CG9175-RA, CG9175, isoform A, Drosophila melanogaster [Q9VMH4]

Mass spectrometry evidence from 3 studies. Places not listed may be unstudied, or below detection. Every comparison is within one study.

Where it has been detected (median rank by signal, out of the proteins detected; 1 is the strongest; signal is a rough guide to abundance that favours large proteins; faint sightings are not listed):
- midgut  rank 1600 of 2400 (1 study)
- S2R+ cells  rank 2300 of 4200 (1 study)

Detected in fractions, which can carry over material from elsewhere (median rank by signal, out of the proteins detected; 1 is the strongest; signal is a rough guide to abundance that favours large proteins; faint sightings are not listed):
- S2 cells, lipid droplets  rank 990 of 4100 (1 study)